# Pyrroline-5-carboxylate reductase 3 (PYCR3) in Bos taurus

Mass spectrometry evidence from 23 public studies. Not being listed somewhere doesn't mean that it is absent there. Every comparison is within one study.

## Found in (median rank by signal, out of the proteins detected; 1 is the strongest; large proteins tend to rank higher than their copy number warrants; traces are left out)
granulosa cells	rank 680 of 4100 (1 study)
rumen epithelium	rank 730 of 3000 (1 study)
MDBK cells	rank 750 of 3100 (1 study)
anterior pituitary	rank 840 of 3800 (1 study)
MDBK cells (Bos taurus with Caprine alphaherpesvirus 1)	rank 770 of 3100 (1 study)
8-12 cell embryo	rank 560 of 1600 (1 study)
endometrial epithelial cells	rank 580 of 1700 (1 study)
corpus luteum	rank 600 of 1700 (1 study)
4-6 cell embryo	rank 700 of 1600 (1 study)
milk somatic cells	rank 680 of 1500 (1 study)
embryo	rank 730 of 1700 (1 study)
kidney	rank 1300 of 5200 (1 study)
arcuate nucleus	rank 1200 of 4300 (1 study)
testis	rank 1400 of 4400 (1 study)
cumulus cells	rank 1000 of 2100 (1 study)
cerebral cortex	rank 780 of 1200 (1 study)
submandibular gland	rank 1400 of 3100 (1 study)
blastocyst	rank 1400 of 2200 (2 studies)
myoblasts	rank 2300 of 4800 (1 study)

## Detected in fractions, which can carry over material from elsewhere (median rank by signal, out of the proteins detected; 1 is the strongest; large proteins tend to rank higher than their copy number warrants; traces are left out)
endometrium, decellularized extracellular matrix	rank 95 of 1900 (1 study)
ovarian cortex, decellularized extracellular matrix	rank 93 of 1900 (1 study)
oviduct, decellularized extracellular matrix	rank 110 of 2500 (1 study)
ovarian medulla, decellularized extracellular matrix	rank 130 of 2200 (1 study)
lens cortex, insoluble fraction	rank 180 of 1200 (1 study)
uterine fluid, extracellular vesicles	rank 380 of 1600 (2 studies, 320 to 440)
rod outer segments, membranes	rank 720 of 2900 (1 study)

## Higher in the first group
heat inactivation after EV depletion vs heat inactivation before EV depletion, in small extracellular vesicles isolated by ultracentrifugation from foetal bovine serum: 1.9× (n=3)

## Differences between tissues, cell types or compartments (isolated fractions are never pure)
outer cortex region 1 vs outer cortex region 2, in insoluble fraction of lens cortex fiber cells from bovine lenses: 1.7× lower (n=4)
outer cortex region 1 vs outer cortex region 2, in soluble fraction of lens cortex fiber cells from bovine lenses: 1.8× lower (n=4)
outer cortex region 2 vs inner cortex, in insoluble fraction of lens cortex fiber cells from bovine lenses: 1.6× lower (n=4)